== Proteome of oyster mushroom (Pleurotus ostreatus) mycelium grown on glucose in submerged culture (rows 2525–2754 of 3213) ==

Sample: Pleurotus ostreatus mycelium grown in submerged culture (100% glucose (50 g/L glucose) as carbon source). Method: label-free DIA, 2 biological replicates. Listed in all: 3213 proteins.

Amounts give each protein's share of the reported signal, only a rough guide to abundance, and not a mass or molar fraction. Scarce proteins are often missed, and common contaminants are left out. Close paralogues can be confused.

2525. Magnesium transporter (PLEOSDRAFT_1076815)  23 ppm
2526. UDENN domain-containing protein (PLEOSDRAFT_1045321)  23 ppm
2527. DUF1793-domain-containing protein (PLEOSDRAFT_158538)  23 ppm
2528. Kynurenine 3-monooxygenase (BNA4)  23 ppm
2529. DUF1929 domain-containing protein (PLEOSDRAFT_1050260)  23 ppm
2530. SH3 domain-containing protein (PLEOSDRAFT_28063)  23 ppm
2531. Dilute domain-containing protein (PLEOSDRAFT_1062859)  23 ppm
2532. Mitochondrial carrier (PLEOSDRAFT_1063060)  23 ppm
2533. tRNA (guanine(26)-N(2))-dimethyltransferase (PLEOSDRAFT_1073593)  23 ppm
2534. DAGKc domain-containing protein (PLEOSDRAFT_1110518)  23 ppm
2535. Pterin-binding domain-containing protein (PLEOSDRAFT_1032437)  23 ppm
2536. Cytochrome c oxidase assembly protein COX15 (PLEOSDRAFT_1092785)  23 ppm
2537. Nucleoside diphosphate kinase (PLEOSDRAFT_62014)  23 ppm
2538. Methyltransferase (PLEOSDRAFT_52988)  23 ppm
2539. Aminotran_1_2 domain-containing protein (PLEOSDRAFT_1033342)  23 ppm
2540. EthD domain-containing protein (PLEOSDRAFT_1066389)  23 ppm
2541. Letm1 RBD domain-containing protein (PLEOSDRAFT_1112751)  23 ppm
2542. Glutathione-S-transferase (PLEOSDRAFT_1040953)  23 ppm
2543. PPM-type phosphatase domain-containing protein (PLEOSDRAFT_1033422)  23 ppm
2544. DLH domain-containing protein (PLEOSDRAFT_1076398)  23 ppm
2545. M20_dimer domain-containing protein (PLEOSDRAFT_1061336)  23 ppm
2546. Ribosomal protein L23-domain-containing protein (PLEOSDRAFT_1043921)  23 ppm
2547. AB hydrolase-1 domain-containing protein (PLEOSDRAFT_162340)  23 ppm
2548. BSD domain-containing protein (PLEOSDRAFT_1076757)  22 ppm
2549. Phosphatidate cytidylyltransferase (PLEOSDRAFT_1049235)  22 ppm
2550. Phospholipid-transporting ATPase (PLEOSDRAFT_1056164)  22 ppm
2551. PAP-associated domain-containing protein (PLEOSDRAFT_35990)  22 ppm
2552. Fungal_trans domain-containing protein (PLEOSDRAFT_1069066)  22 ppm
2553. Zn(2)-C6 fungal-type domain-containing protein (PLEOSDRAFT_1110570)  22 ppm
2554. Cytochrome c oxidase assembly protein CtaG/Cox11-domain-containing protein (PLEOSDRAFT_1107685)  22 ppm
2555. Fungal_trans domain-containing protein (PLEOSDRAFT_30004)  22 ppm
2556. GSDH domain-containing protein (PLEOSDRAFT_1114567)  22 ppm
2557. UPF0183-domain-containing protein (PLEOSDRAFT_27291)  22 ppm
2558. G-alpha-domain-containing protein (PLEOSDRAFT_50687)  22 ppm
2559. SEC7 domain-containing protein (PLEOSDRAFT_51148)  22 ppm
2560. RING-type E3 ubiquitin transferase (PLEOSDRAFT_1091880)  22 ppm
2561. SEC7 domain-containing protein (PLEOSDRAFT_1102260)  22 ppm
2562. Actin (PLEOSDRAFT_1114037)  22 ppm
2563. Protein PNS1 (PLEOSDRAFT_1056133)  22 ppm
2564. 28S ribosomal protein S36, mitochondrial (PLEOSDRAFT_1050178)  22 ppm
2565. Pantoate--beta-alanine ligase (PLEOSDRAFT_1043258)  22 ppm
2566. Cytoplasmic protein (PLEOSDRAFT_1076916)  22 ppm
2567. Ubiquinone biosynthesis protein COQ4, mitochondrial (COQ4)  22 ppm
2568. Branched-chain-amino-acid aminotransferase (PLEOSDRAFT_1074654)  22 ppm
2569. Methyltransf_25 domain-containing protein (PLEOSDRAFT_1113876)  22 ppm
2570. Protein STE50 (PLEOSDRAFT_1066280)  22 ppm
2571. Transcription initiation factor TFIID subunit 2 (PLEOSDRAFT_1095398)  22 ppm
2572. PH-domain-containing protein (PLEOSDRAFT_1047109)  22 ppm
2573. NAD(P)-binding protein (PLEOSDRAFT_48354)  22 ppm
2574. NAD-P-binding protein (PLEOSDRAFT_157698)  22 ppm
2575. DNA helicase (PLEOSDRAFT_153272)  22 ppm
2576. Calponin-homology (CH) domain-containing protein (PLEOSDRAFT_1054908)  22 ppm
2577. Phytanoyl-CoA dioxygenase domain-containing protein 1 (PLEOSDRAFT_1013434)  22 ppm
2578. RNB-domain-containing protein (PLEOSDRAFT_1058269)  22 ppm
2579. Exocyst complex component SEC5 (PLEOSDRAFT_1050172)  22 ppm
2580. Cysteine proteinase (PLEOSDRAFT_1063209)  22 ppm
2581. DNA_MISMATCH_REPAIR_2 domain-containing protein (PLEOSDRAFT_1079704)  22 ppm
2582. HOOK_N domain-containing protein (PLEOSDRAFT_1034124)  22 ppm
2583. STE-domain-containing protein (PLEOSDRAFT_18759)  22 ppm
2584. O-fucosyltransferase family protein (PLEOSDRAFT_38853)  22 ppm
2585. DNA replication licensing factor MCM7 (MCM7)  22 ppm
2586. CoA_binding domain-containing protein (PLEOSDRAFT_1041927)  22 ppm
2587. RNA polymerase II-associated protein 1 (PLEOSDRAFT_1113336)  22 ppm
2588. ATP phosphoribosyltransferase (PLEOSDRAFT_1094223)  22 ppm
2589. P-loop containing nucleoside triphosphate hydrolase protein (PLEOSDRAFT_25134)  22 ppm
2590. PQQ_3 domain-containing protein (PLEOSDRAFT_1039395)  22 ppm
2591. tRNA-dihydrouridine(47) synthase (PLEOSDRAFT_1060663)  22 ppm
2592. Rtt106 domain-containing protein (PLEOSDRAFT_1048024)  22 ppm
2593. Cytochrome P450 (PLEOSDRAFT_1031899)  22 ppm
2594. J domain-containing protein (PLEOSDRAFT_51591)  22 ppm
2595. Glycosyltransferase family 2 protein (PLEOSDRAFT_1064662)  22 ppm
2596. Ribulose-phosphate 3-epimerase (PLEOSDRAFT_1036484)  21 ppm
2597. FAD/NAD(P)-binding domain-containing protein (PLEOSDRAFT_1036737)  21 ppm
2598. Protein YIP (PLEOSDRAFT_1097727)  21 ppm
2599. Ras-GAP domain-containing protein (PLEOSDRAFT_1078842)  21 ppm
2600. NMO domain-containing protein (PLEOSDRAFT_1057078)  21 ppm
2601. tRNA(Ile)-lysidine synthetase (PLEOSDRAFT_1033891)  21 ppm
2602. PLP-dependent transferase (PLEOSDRAFT_1043019)  21 ppm
2603. Transmembrane protein (PLEOSDRAFT_1086950)  21 ppm
2604. Transcription initiation factor TFIID subunit 1 (PLEOSDRAFT_1083328)  21 ppm
2605. OGFr_N domain-containing protein (PLEOSDRAFT_1045509)  21 ppm
2606. NAD(P)-binding protein (PLEOSDRAFT_30924)  21 ppm
2607. ER lumen protein-retaining receptor (PLEOSDRAFT_1056806)  21 ppm
2608. Nuclear pore complex protein Nup85 (PLEOSDRAFT_1113231)  21 ppm
2609. Amidase domain-containing protein (PLEOSDRAFT_20196)  21 ppm
2610. Protein scd2/ral3 (PLEOSDRAFT_1054947)  21 ppm
2611. Protein-ribulosamine 3-kinase (PLEOSDRAFT_49641)  21 ppm
2612. GOLD domain-containing protein (PLEOSDRAFT_1088988)  21 ppm
2613. UBC core domain-containing protein (PLEOSDRAFT_1075837)  21 ppm
2614. CMP/dCMP-type deaminase domain-containing protein (PLEOSDRAFT_1084532)  21 ppm
2615. HSF_DOMAIN domain-containing protein (PLEOSDRAFT_1043224)  21 ppm
2616. IPPc domain-containing protein (PLEOSDRAFT_1061117)  21 ppm
2617. S5A_REDUCTASE domain-containing protein (PLEOSDRAFT_1047157)  21 ppm
2618. Uncharacterized protein (PLEOSDRAFT_1114482)  21 ppm
2619. C2H2-type domain-containing protein (PLEOSDRAFT_1026763)  21 ppm
2620. Heme peroxidase (PLEOSDRAFT_1065994)  21 ppm
2621. TPR_REGION domain-containing protein (PLEOSDRAFT_1037328)  21 ppm
2622. Chitin synthase (PLEOSDRAFT_1063335)  21 ppm
2623. GS catalytic domain-containing protein (PLEOSDRAFT_1059795)  21 ppm
2624. Sister chromatid cohesion protein pds5 (PLEOSDRAFT_171792)  21 ppm
2625. DUF2852 domain-containing protein (PLEOSDRAFT_1091017)  21 ppm
2626. PLP-dependent transferase (PLEOSDRAFT_1097003)  21 ppm
2627. Nucleoporin protein Ndc1-Nup (PLEOSDRAFT_1009577)  21 ppm
2628. Elongation factor Ts, mitochondrial (TSF1)  21 ppm
2629. DNA-directed RNA polymerases I, II, and III subunit RPABC3 (PLEOSDRAFT_1111423)  21 ppm
2630. RRM domain-containing protein (PLEOSDRAFT_1076728)  21 ppm
2631. Glucosamine 6-phosphate N-acetyltransferase (PLEOSDRAFT_1076251)  21 ppm
2632. Reverse transcriptase domain-containing protein (PLEOSDRAFT_1096081)  20 ppm
2633. Cytochrome c oxidase assembly factor 3 (PLEOSDRAFT_1038450)  20 ppm
2634. BHLH domain-containing protein (PLEOSDRAFT_152720)  20 ppm
2635. Glycosyltransferase family 1 protein (PLEOSDRAFT_1081590)  20 ppm
2636. MFS domain-containing protein (PLEOSDRAFT_1093407)  20 ppm
2637. ATP-dependent DNA helicase II subunit 2 (PLEOSDRAFT_1101314)  20 ppm
2638. Rho guanine nucleotide exchange factor scd1 (PLEOSDRAFT_1083618)  20 ppm
2639. HMG box domain-containing protein (PLEOSDRAFT_1102853)  20 ppm
2640. Aldehyde dehydrogenase (PLEOSDRAFT_1074247)  20 ppm
2641. Utp12 domain-containing protein (PLEOSDRAFT_1114438)  20 ppm
2642. Tyrosine--tRNA ligase (PLEOSDRAFT_1083989)  20 ppm
2643. WD_REPEATS_REGION domain-containing protein (PLEOSDRAFT_1074877)  20 ppm
2644. Branchpoint-bridging protein (PLEOSDRAFT_1058528)  20 ppm
2645. Derlin (PLEOSDRAFT_1090987)  20 ppm
2646. Chorismate mutase (PLEOSDRAFT_46031)  20 ppm
2647. Epimerase domain-containing protein (PLEOSDRAFT_165665)  20 ppm
2648. Clr5 domain-containing protein (PLEOSDRAFT_1038255)  20 ppm
2649. TOG domain-containing protein (PLEOSDRAFT_1095132)  20 ppm
2650. N-acetyltransferase domain-containing protein (PLEOSDRAFT_1055279)  20 ppm
2651. SurE domain-containing protein (PLEOSDRAFT_1032693)  20 ppm
2652. Mitochondrial carrier (PLEOSDRAFT_61085)  20 ppm
2653. Ribosomal protein S18 (PLEOSDRAFT_1055283)  20 ppm
2654. Chloride channel protein (PLEOSDRAFT_1065419)  20 ppm
2655. Pre-mRNA-splicing factor 38 (PLEOSDRAFT_13442)  20 ppm
2656. Methyltransf_11 domain-containing protein (PLEOSDRAFT_1062181)  20 ppm
2657. DNA-directed RNA polymerase subunit beta (PLEOSDRAFT_26355)  20 ppm
2658. BTB domain-containing protein (PLEOSDRAFT_1052017)  20 ppm
2659. Endo/exonuclease/phosphatase domain-containing protein (PLEOSDRAFT_1095212)  20 ppm
2660. Glycosyltransferase family 32 protein (PLEOSDRAFT_1081253)  20 ppm
2661. Glycoside hydrolase family 5 protein (PLEOSDRAFT_1079888)  20 ppm
2662. RIC1 domain-containing protein (PLEOSDRAFT_1062460)  20 ppm
2663. Dolichyl-P-Glc:Glc(2)Man(9)GlcNAc(2)-PP-dolichol alpha-1,2-glucosyltransferase (PLEOSDRAFT_155297)  20 ppm
2664. Ribonuclease T(2) (PLEOSDRAFT_185836)  20 ppm
2665. Dihydroorotase (PLEOSDRAFT_1063818)  20 ppm
2666. RNB domain-containing protein (PLEOSDRAFT_1046727)  20 ppm
2667. Methyltransf_11 domain-containing protein (PLEOSDRAFT_1032390)  20 ppm
2668. Matrin-type domain-containing protein (PLEOSDRAFT_155656)  20 ppm
2669. OPT superfamily (OPT1)  20 ppm
2670. BRO1 domain-containing protein (PLEOSDRAFT_1047339)  20 ppm
2671. Proteasome assembly chaperone 3 (PLEOSDRAFT_1093323)  19 ppm
2672. Amidohydro_3 domain-containing protein (PLEOSDRAFT_1108542)  19 ppm
2673. PALP domain-containing protein (PLEOSDRAFT_1093765)  19 ppm
2674. RING-type domain-containing protein (PLEOSDRAFT_1113180)  19 ppm
2675. P-loop containing nucleoside triphosphate hydrolase protein (PLEOSDRAFT_1104949)  19 ppm
2676. GYF domain-containing protein (PLEOSDRAFT_1099467)  19 ppm
2677. Pre-mRNA-processing protein 45 (PLEOSDRAFT_164699)  19 ppm
2678. CNH domain-containing protein (PLEOSDRAFT_1066019)  19 ppm
2679. Alcohol oxidase (PLEOSDRAFT_1110004)  19 ppm
2680. Amino_oxidase domain-containing protein (PLEOSDRAFT_1064593)  19 ppm
2681. RhoGAP-domain-containing protein (PLEOSDRAFT_1113213)  19 ppm
2682. P-loop containing nucleoside triphosphate hydrolase protein (PLEOSDRAFT_39096)  19 ppm
2683. 54S ribosomal protein L49 (PLEOSDRAFT_30852)  19 ppm
2684. DWNN-domain-containing protein (PLEOSDRAFT_45684)  19 ppm
2685. tRNA pseudouridine(55) synthase (PLEOSDRAFT_185692)  19 ppm
2686. Mitochondrial processing peptidase (PLEOSDRAFT_61242)  19 ppm
2687. SAPS-domain-containing protein (PLEOSDRAFT_1027501)  19 ppm
2688. MARVEL domain-containing protein (PLEOSDRAFT_1069175)  19 ppm
2689. Pkinase-domain-containing protein (PLEOSDRAFT_1063869)  19 ppm
2690. Protein phosphatase inhibitor 2 (PLEOSDRAFT_1112402)  19 ppm
2691. Noc2-domain-containing protein (PLEOSDRAFT_1048190)  19 ppm
2692. SDR family NAD(P)-dependent oxidoreductase (PLEOSDRAFT_1110881)  19 ppm
2693. Glutathione hydrolase (PLEOSDRAFT_158524)  19 ppm
2694. Metallophos domain-containing protein (PLEOSDRAFT_61253)  19 ppm
2695. Vps39_2 domain-containing protein (PLEOSDRAFT_1027957)  19 ppm
2696. cAMP-independent regulatory protein pac2 (PLEOSDRAFT_1112567)  19 ppm
2697. General transcription and DNA repair factor IIH helicase subunit XPD (PLEOSDRAFT_1060960)  19 ppm
2698. WD_REPEATS_REGION domain-containing protein (PLEOSDRAFT_26645)  19 ppm
2699. C3H1-type domain-containing protein (PLEOSDRAFT_1074889)  19 ppm
2700. TPR_REGION domain-containing protein (PLEOSDRAFT_1032388)  19 ppm
2701. AAA-domain-containing protein (PLEOSDRAFT_1046496)  19 ppm
2702. ATP synthase subunit H, mitochondrial (PLEOSDRAFT_1094594)  19 ppm
2703. COP9 signalosome complex subunit 5 (PLEOSDRAFT_1094348)  19 ppm
2704. TPR_REGION domain-containing protein (PLEOSDRAFT_1096723)  18 ppm
2705. Glycoside hydrolase family 1 protein (PLEOSDRAFT_1098487)  18 ppm
2706. DDT domain-containing protein (PLEOSDRAFT_1062627)  18 ppm
2707. Peroxisome chaperone and import receptor (PLEOSDRAFT_1072774)  18 ppm
2708. Glycoside hydrolase family 5 protein (PLEOSDRAFT_1091243)  18 ppm
2709. Aldedh domain-containing protein (PLEOSDRAFT_1096637)  18 ppm
2710. Mitochondrial chaperone BCS1 (PLEOSDRAFT_1067617)  18 ppm
2711. Diacylglycerol O-acyltransferase (PLEOSDRAFT_1057032)  18 ppm
2712. Dynactin subunit 2 (PLEOSDRAFT_1041842)  18 ppm
2713. Flavodoxin-like domain-containing protein (PLEOSDRAFT_51396)  18 ppm
2714. Ribokinase (PLEOSDRAFT_1076909)  18 ppm
2715. FAD-binding FR-type domain-containing protein (PLEOSDRAFT_1112155)  18 ppm
2716. Integrin alpha N-terminal domain-containing protein (PLEOSDRAFT_1052766)  18 ppm
2717. PAN2-PAN3 deadenylation complex catalytic subunit PAN2 (PAN2)  18 ppm
2718. 50S ribosomal protein L36 (PLEOSDRAFT_1058948)  18 ppm
2719. cwf21 domain-containing protein (PLEOSDRAFT_1112094)  18 ppm
2720. FCP1 homology domain-containing protein (PLEOSDRAFT_1111314)  18 ppm
2721. CLASP_N domain-containing protein (PLEOSDRAFT_61420)  18 ppm
2722. AP-3 complex subunit delta (PLEOSDRAFT_1075478)  18 ppm
2723. Neurofilament heavy polypeptide (PLEOSDRAFT_1109082)  18 ppm
2724. Succinate dehydrogenase assembly factor 2, mitochondrial (PLEOSDRAFT_1034291)  18 ppm
2725. Complex1_LYR_dom domain-containing protein (PLEOSDRAFT_1046975)  18 ppm
2726. Redoxin domain-containing protein (PLEOSDRAFT_1051082)  18 ppm
2727. YMC020W-like alpha/beta hydrolase domain-containing protein (PLEOSDRAFT_1090546)  18 ppm
2728. J domain-containing protein (PLEOSDRAFT_174970)  18 ppm
2729. Anaphase-promoting complex subunit 10 (PLEOSDRAFT_1078653)  18 ppm
2730. NAD(P)-binding protein (PLEOSDRAFT_53056)  18 ppm
2731. RRM domain-containing protein (PLEOSDRAFT_1103434)  18 ppm
2732. Hypoxanthine-guanine phosphoribosyltransferase (PLEOSDRAFT_1113316)  18 ppm
2733. zf-Mss51 domain-containing protein (PLEOSDRAFT_1091662)  18 ppm
2734. MYND-type domain-containing protein (PLEOSDRAFT_1043023)  18 ppm
2735. DSHCT domain-containing protein (PLEOSDRAFT_1035448)  18 ppm
2736. Importin-13 (PLEOSDRAFT_1095041)  18 ppm
2737. GPI transamidase component PIG-T (PLEOSDRAFT_1078384)  18 ppm
2738. NAD(P)-binding protein (PLEOSDRAFT_175043)  18 ppm
2739. rRNA biogenesis protein RRP5 (PLEOSDRAFT_1075194)  18 ppm
2740. SH3 domain-containing protein (PLEOSDRAFT_1111706)  17 ppm
2741. DUF2263 domain-containing protein (PLEOSDRAFT_1041962)  17 ppm
2742. Cupin type-1 domain-containing protein (PLEOSDRAFT_164877)  17 ppm
2743. Pirin domain-containing protein (PLEOSDRAFT_1047797)  17 ppm, found in 1 of 2
2744. SWIB/MDM2 domain-containing protein (PLEOSDRAFT_1094579)  17 ppm
2745. NAD(P)-binding protein (PLEOSDRAFT_1112569)  17 ppm
2746. AB hydrolase-1 domain-containing protein (PLEOSDRAFT_1040369)  17 ppm
2747. DUF1336 domain-containing protein (PLEOSDRAFT_1096692)  17 ppm
2748. Spindle pole body component (PLEOSDRAFT_1103460)  17 ppm
2749. UPF0664 stress-induced protein C29B12.11c (PLEOSDRAFT_1038786)  17 ppm
2750. Cleavage and polyadenylation specificity factor subunit 2 (PLEOSDRAFT_1064249)  17 ppm
2751. AB hydrolase-1 domain-containing protein (PLEOSDRAFT_1035599)  17 ppm
2752. Glutaredoxin domain-containing protein (PLEOSDRAFT_1092368)  17 ppm
2753. PX-domain-containing protein (PLEOSDRAFT_1111010)  17 ppm
2754. UNC45-central domain-containing protein (PLEOSDRAFT_1102127)  17 ppm